== Neurospora crassa NCU06284 Vacuolar protein sorting-associated protein 35 ==

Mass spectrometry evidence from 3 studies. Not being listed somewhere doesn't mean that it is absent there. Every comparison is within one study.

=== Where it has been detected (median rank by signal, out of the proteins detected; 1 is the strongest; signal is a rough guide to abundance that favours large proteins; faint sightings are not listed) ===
mycelium — rank 750 of 3600 (1 study)
conidia — rank 1100 of 3600 (1 study)
cultured cells — rank 1300 of 3200 (2 studies, 1300 to 1400)